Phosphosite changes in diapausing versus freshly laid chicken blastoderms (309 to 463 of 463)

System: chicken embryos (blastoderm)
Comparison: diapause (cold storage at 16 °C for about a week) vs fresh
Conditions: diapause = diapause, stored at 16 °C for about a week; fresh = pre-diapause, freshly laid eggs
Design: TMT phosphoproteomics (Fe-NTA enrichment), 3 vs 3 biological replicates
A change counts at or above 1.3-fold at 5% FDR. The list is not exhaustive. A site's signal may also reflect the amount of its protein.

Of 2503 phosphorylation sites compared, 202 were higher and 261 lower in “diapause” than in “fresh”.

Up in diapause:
Cyclic AMP-dependent transcription factor ATF-2 (ATF2 T53) [G1K360]: 1.4×; HMA domain-containing protein (ATOX1 S69) [F1P2A1]: 1.4×; Transcriptional coactivator YAP1 (YAP1 S363) [A0A1D5PM63]: 1.4×; Uncharacterized protein (ENPP4 S445) [F1N9T9]: 1.4×; Uncharacterized protein (RPS28 T57) [A0A3Q2U825]: 1.4×; Uncharacterized protein (LOC112533501 S1086) [A0A3Q3ALM7]: 1.4×; Hematological and neurological expressed 1 (HN1 S91) [A0A1L1RUW4]: 1.4×; Ess-2 splicing factor homolog (E1C0J8 S541+T545): 1.4×; Ubiquitin specific peptidase 24 (USP24 S1118) [E1BZL0]: 1.4×; RRM domain-containing protein (PABPN1 S185) [A0A3Q3A2E9]: 1.4×; Uncharacterized protein (RUNX1T1 S578) [A0A1D5PBA3]: 1.4×; Oxidative stress responsive kinase 1 (OXSR1 S359) [A0A3Q2U9U9]: 1.4×.
Serpin family A member 10 (SERPINA10 S398) [F1NPN3]: 1.4×; ANK_REP_REGION domain-containing protein (GIT1 S326) [A0A1D5P926]: 1.4×; Uncharacterized protein (SON S1596+S1603) [A0A3Q2TXG3]: 1.4×; Uncharacterized protein (MISP S827) [A0A3Q2UCA1]: 1.4×; Serine/threonine-protein kinase 4 (STK4 S319) [F1P4Y3]: 1.4×; A-kinase anchoring protein 12 (AKAP12 S820) [A0A1D5PLE4]: 1.4×; Uncharacterized protein (G3BP1 S141+T143+S149) [Q5ZMN1]: 1.3×; Ovotransferrin (TFEW S32) [Q4ADG4]: 1.3×; Coiled-coil domain containing 85C (CCDC85C S220) [E1C6L0]: 1.3×; Uncharacterized protein (NCOA4 S284) [Q5ZMB1]: 1.3×; Extra spindle pole bodies like 1, separase (ESPL1 S1395) [A0A1D5PK16]: 1.3×; Late endosomal/lysosomal adaptor, MAPK and MTOR activator 1 (LAMTOR1 S27) [A0A3Q2TWF2]: 1.3×.
Uncharacterized protein (GLCCI1 S93) [A0A1D5P8W6]: 1.3×; Polyadenylate-binding protein (PABPC1 S636) [A0A1D5NYB2]: 1.3×; NSFL1 cofactor p47 (NSFL1C T279) [A0A452J7Z5]: 1.3×; E3 ubiquitin-protein ligase (NEDD4 S329) [A0A1D5PHV0]: 1.3×; Transcriptional coactivator YAP1 (YAP1 S162) [A0A1D5PM63]: 1.3×; Uncharacterized protein (TPD52L2 S29) [A0A1D5NXQ7]: 1.3×; DNA replication licensing factor MCM3 (MCM3 S673+T675) [Q5ZMN2]: 1.3×; Tumor protein p53 binding protein 1 (TP53BP1 S1403) [A0A1D5P3K1]: 1.3×; Uncharacterized protein (SON S1752+S1755) [A0A3Q2TXG3]: 1.3×; Moesin (MSN S579) [A0A1D5NYK7]: 1.3×; Heat shock protein HSP 90-alpha (HSP90AA1 S235) [A0A1L1RND0]: 1.3×; Mitogen-activated protein kinase kinase 4 (MAP2K4 S107) [A0A1D5NVP0]: 1.3×.
Uncharacterized protein (AKAP8L S278+S279+S280) [A0A1D5PZG6]: 1.3×; Formin binding protein 11-related protein (Q90YB6 S1046+S1051): 1.3×; Protein Mdm4 (MDM4 S380) [A0A3Q2TVB9]: 1.3×; Tripartite motif containing 33 (TRIM33 T1067+S1070) [F1P5H8]: 1.3×; PIT S125 [Q98TD1]: 1.3×; RB binding protein 6, ubiquitin ligase (RBBP6 S1239) [E1C4G3]: 1.3×; DNA helicase (RCJMB04_4e20 S125) [Q5ZLZ1]: 1.3×; High mobility group A1b (HMGA1 S88+S91+S92) [Q6W8X3]: 1.3×; Histone-lysine N-methyltransferase (SETD2 S2080) [A0A3Q3AH13]: 1.3×; A0A1D5NU70 S672: 1.3×; PBX homeobox interacting protein 1 (PBXIP1 T153) [A0A1D5P2Y6]: 1.3×; SOS Ras/Rac guanine nucleotide exchange factor 1 (SOS1 S1260) [A0A1D5PEZ2]: 1.3×.

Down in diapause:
Programmed cell death protein 4 (PDCD4 S455) [Q98TX3]: 1.5×; BCL9 transcription coactivator (BCL9 T256) [A0A1D5PQ44]: 1.5×; Uncharacterized protein (CHERP S835) [F1NDZ9]: 1.5×; Zinc finger CCCH-type containing 18 (ZC3H18 S792) [E1C1G5]: 1.5×; LisH domain-containing protein (RCJMB04_25f13 S575+S587) [Q5F3A3]: 1.5×; Splicing factor proline and glutamine rich (SFPQ T627) [A0A1D5P8I3]: 1.5×; Uncharacterized protein (MTDH S369) [A0A1D5PR60]: 1.5×; Coiled-coil domain containing 85A (CCDC85A S285) [A0A1L1RJ65]: 1.5×.
Zinc finger CCCH-type containing 13 (ZC3H13 S64) [E1BXC5]: 1.5×; Coiled-coil domain containing 85A (CCDC85A S342) [A0A1L1RJ65]: 1.5×; Chromosome alignment maintaining phosphoprotein 1 (E1BV10 S459): 1.5×; Coiled-coil domain-containing protein 50 (CCDC50 S392) [E1BYG9]: 1.5×; Poly(A) polymerase (PAPOLB T635+S637) [A0A1D5P5T8]: 1.5×; G protein signaling modulator 1 (GPSM1 S428) [E1BS79]: 1.5×; Stathmin (STMN1 S16) [P31395]: 1.5×; Uncharacterized protein (CLASP2 S793) [A0A3Q2U2T5]: 1.5×.
BCL9 transcription coactivator (BCL9 S913) [A0A1D5PQ44]: 1.4×; RBBP8 N-terminal like (RBBP8NL S476) [A0A1L1RPV6]: 1.4×; Nucleolin (NCL S534) [P15771]: 1.4×; Microtubule associated protein 1B (MAP1B S2182+S2184) [E1C1Q2]: 1.4×; Uncharacterized protein (BRD4 S767) [A0A1D5NZQ0]: 1.4×; Pre-mRNA processing factor 4B (PRPF4B S132) [F1P4D7]: 1.4×; Uncharacterized protein (SON S974) [A0A3Q2TXG3]: 1.4×; RNA binding motif protein 33 (RBM33 S900) [A0A1D5PCJ6]: 1.4×.
Chromosome 1 open reading frame 35 (C2H1orf35 S155) [A0A1D5PYM3]: 1.4×; Leucine zipper protein 1 (LUZP1 S924) [R4GHN9]: 1.4×; Histone-lysine N-methyltransferase (SETD2 S115) [A0A3Q3AH13]: 1.4×; Microtubule associated protein 1B (MAP1B S1891) [E1C1Q2]: 1.4×; C2H2-type domain-containing protein (ZNF609 S434) [A0A1D5PJ02]: 1.4×; Uncharacterized protein (MARCKSL1 S129+S132+S133) [Q5ZKS0]: 1.4×; Uncharacterized protein (LEO1 T620+S621) [A0A1D5PHE8]: 1.4×; Microtubule associated protein 1B (MAP1B S1350) [E1C1Q2]: 1.4×.
C2H2-type domain-containing protein (NUFIP1 S360) [E1C0G7]: 1.4×; Proline rich coiled-coil 2B (PRRC2B S419) [A0A3Q2UAD0]: 1.4×; Zinc finger Ran-binding domain-containing protein 2 (ZRANB2 S319) [Q5ZLX5]: 1.4×; RAB11 family interacting protein 1 (RAB11FIP1 S342+S344) [A0A3Q2U8V0]: 1.4×; Uncharacterized protein (A0A3Q2TWU9 T185): 1.4×; Histone H2A (H2AFX S127) [A0A1L1RNY8]: 1.4×; Peptidylprolyl isomerase G (PPIG T355) [E1C591]: 1.4×; Myristoylated alanine-rich C-kinase substrate (MARCKS S26) [A0A1D5PDE6]: 1.4×.
CAP-ZIP_m domain-containing protein (FAM21C S306) [F1NZV4]: 1.4×; SH3 domain-containing protein (CTTN T363+S367) [A0A3Q2UHE4]: 1.4×; PCF11 cleavage and polyadenylation factor subunit (PCF11 S503+S505) [F1NVV0]: 1.4×; DLG associated protein 4 (DLGAP4 T875) [A0A1D5P4F7]: 1.4×; Chromosome 1 open reading frame 35 (C2H1orf35 S154+S155) [A0A1D5PYM3]: 1.4×; Microtubule associated protein 1B (MAP1B S1881) [E1C1Q2]: 1.4×; Uncharacterized protein (POM121C S134) [A0A3Q2UNF7]: 1.4×; Nuclear FMR1 interacting protein 2 (NUFIP2 S595) [A0A1D5PU44]: 1.4×.
Centrosomal protein 170 (CEP170 S718) [A0A3Q2U952]: 1.4×; Tankyrase 1 binding protein 1 (TNKS1BP1 S915) [A0A3Q2U400]: 1.4×; Glycylpeptide N-tetradecanoyltransferase (NMT1 S46) [A0A1L1RKT0]: 1.4×; Heat shock factor protein 3 (HSF3 S216) [A0A3Q2UHT8]: 1.4×; Transcription factor 20 (TCF20 S521+S524) [A0A1D5P5K6]: 1.4×; Thymopoietin (RCJMB04_1i19 S59+S60) [Q5ZMN6]: 1.4×; Uncharacterized protein (SSR1 S270) [F1P4F4]: 1.4×; High molecular mass nuclear antigen (O57580 S372): 1.4×.
Microtubule associated protein 1B (MAP1B S1942) [E1C1Q2]: 1.4×; Mediator of RNA polymerase II transcription subunit 1 (MED1 S1207+T1215) [E1BUI5]: 1.4×; BCL9 transcription coactivator (BCL9 S35) [A0A1D5PQ44]: 1.4×; Microtubule associated protein 1B (MAP1B S1052) [E1C1Q2]: 1.4×; Ubiquitin associated protein 2 like (UBAP2L S635) [A0A1D5P8V6]: 1.4×; Proline rich coiled-coil 2C (PRRC2C S927+S930) [A0A3Q2U5P0]: 1.4×; Zinc finger CCCH-type containing 18 (ZC3H18 S842) [E1C1G5]: 1.4×; Copper chaperone for superoxide dismutase (RBP14L S84) [A0A3Q3AV99]: 1.4×.
Centrosomal protein 192 (CEP192 S63) [A0A1D5PSP1]: 1.4×; Protein transport protein Sec61 subunit beta (SEC61B S17) [F1NWX7]: 1.4×; Protein transport protein sec16 (SEC16A S600) [F1NZ85]: 1.4×; Wee1-like protein kinase (WEE1 S159+T167) [R4GJW5]: 1.4×; Thymopoietin (RCJMB04_1i19 S59) [Q5ZMN6]: 1.4×; Bromo domain-containing protein (RCJMB04_30f20 T263) [Q5ZI47]: 1.4×; Uncharacterized protein (DNAJC6 S505) [F1NMI2]: 1.4×; DNA helicase (MCM4 S29) [E1C2U4]: 1.4×.
Uncharacterized protein (THRAP3 S694) [F1NY54]: 1.4×; WD_REPEATS_REGION domain-containing protein (CDC20 S113) [Q5ZI36]: 1.4×; Protein polybromo-1 (PBRM1 S1371) [A0A3Q2UJ59]: 1.4×; Tankyrase 1 binding protein 1 (TNKS1BP1 S179) [A0A3Q2U400]: 1.4×; Uncharacterized protein (CAST T268) [A0A3Q2U6J9]: 1.4×; Transcription factor 20 (TCF20 S521) [A0A1D5P5K6]: 1.4×; Uncharacterized protein (LSM14A S179) [A0A3S5ZP92]: 1.3×; Zinc finger MYND-type containing 8 (ZMYND8 S513) [F1NME8]: 1.3×.
CAP-ZIP_m domain-containing protein (FAM21C S607) [F1NZV4]: 1.3×; Arginine and serine rich coiled-coil 1 (RSRC1 S59) [A0A1D5PL94]: 1.3×; LIM domain and actin binding 1 (LIMA1 S154) [A0A1D5PTF4]: 1.3×; LEDGF domain-containing protein (HDGFRP2 S180+S182) [R4GK64]: 1.3×; Negative elongation factor complex member E (NELFE S196) [A0A3Q2UGX9]: 1.3×; CID domain-containing protein (RPRD2 T687) [H9L0N7]: 1.3×; Uncharacterized protein (NUMA1 S2114) [A0A1D5P7D0]: 1.3×; Telomere-associated protein RIF1 (RIF1 S2086) [E1C2U2]: 1.3×.
Uncharacterized protein (BOD1L1 S2266) [R4GKR8]: 1.3×; Stathmin (STMN1 S38) [P31395]: 1.3×; Tr-type G domain-containing protein (EIF5B S163) [E1BVP1]: 1.3×; Uncharacterized protein (THRAP3 S248) [F1NY54]: 1.3×; Lysine demethylase 3B (KDM3B S1094) [A0A1D5NW35]: 1.3×; Microtubule associated protein 1A (MAP1A S1487) [F1P3R3]: 1.3×; Prostaglandin E synthase 3 (PTGES3 S137) [Q90955]: 1.3×; Nuclear receptor corepressor 2 (NCOR2 S899) [A0A3Q2UH07]: 1.3×.
N-myc downstream regulated 1 (NDRG1 T335+S342) [A0A3Q3A8D7]: 1.3×; Semaphorin-4D (SEMA4D S850) [F1NCF9]: 1.3×; Uncharacterized protein (AHCTF1 S1322+T1325) [A0A3Q2U0K2]: 1.3×; Microtubule associated protein 1B (MAP1B S1487) [E1C1Q2]: 1.3×; Fcf2 domain-containing protein (BCAR3 S306) [F1N8K1]: 1.3×; Telomere-associated protein RIF1 (RIF1 S1372+S1373) [E1C2U2]: 1.3×; NSFL1 cofactor p47 (NSFL1C T169) [A0A452J7Z5]: 1.3×; Protein kinase (cPITSLRE S115) [Q91013]: 1.3×.
G-patch domain-containing protein (RBM6 S1088) [A0A3Q2U5X7]: 1.3×; Proline rich coiled-coil 2C (PRRC2C S1095) [A0A3Q2U5P0]: 1.3×; Serine/threonine-protein kinase Chk1 (CHEK1 S280) [Q8AYC9]: 1.3×.